GIPC2 (GIPC PDZ domain containing family member 2), Sus scrofa

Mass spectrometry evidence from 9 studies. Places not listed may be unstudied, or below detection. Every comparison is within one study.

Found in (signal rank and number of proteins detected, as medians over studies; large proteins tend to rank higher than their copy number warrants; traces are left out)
duodenum: rank 870 of 3500 (1 study)
pancreatic ductal organoids: rank 1500 of 8300 (1 study)
kidney: rank 980 of 3300 (1 study)
distal colon: rank 1200 of 3200 (1 study)
pancreas: rank 2100 of 6900 (1 study)
proximal colon: rank 2100 of 3500 (1 study)
liver: rank 3900 of 5600 (1 study)

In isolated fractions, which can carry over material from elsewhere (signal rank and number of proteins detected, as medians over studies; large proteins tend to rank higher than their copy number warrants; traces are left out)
seminal plasma, extracellular vesicles: rank 120 of 1500 (4 studies, 78 to 240)